**SMARCD2, SWIB domain-containing protein in Gallus gallus [A0A1D5P116]**

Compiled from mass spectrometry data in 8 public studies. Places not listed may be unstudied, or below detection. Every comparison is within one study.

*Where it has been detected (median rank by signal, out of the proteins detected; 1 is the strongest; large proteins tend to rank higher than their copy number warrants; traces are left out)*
- bursa of Fabricius (Gallus gallus with Reticuloendotheliosis virus)	rank 960 of 5600 (1 study)
- DT40 cells	rank 1300 of 5100 (2 studies, 1100 to 1500)
- chondrogenic micromass culture	rank 1700 of 5900 (1 study)
- midbrain	rank 2400 of 5800 (1 study)
- liver	rank 3500 of 5300 (1 study)

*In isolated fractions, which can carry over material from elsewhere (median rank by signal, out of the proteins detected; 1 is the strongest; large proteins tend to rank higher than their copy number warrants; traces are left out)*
- cultured cells, chromosome scaffold	rank 78 of 300 (1 study)
- DT40 cells, chromatin	rank 940 of 4200 (1 study)

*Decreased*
- day 15 vs day 1 of chondrogenic culture [chondrogenic micromass cultures from chicken embryonic limb bud chondroprogenitor cells]: 2.6× (n=3)
- day 6 vs day 1 of chondrogenic culture [chondrogenic micromass cultures from chicken embryonic limb bud chondroprogenitor cells]: 1.6× (n=3)

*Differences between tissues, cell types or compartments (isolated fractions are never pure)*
- migrasomes (collagen) vs cell body [Gallus gallus embryo cells]: 2× lower (n=3)
- migrasomes (trypsin) vs cell body [Gallus gallus embryo cells]: 2.1× lower (n=2)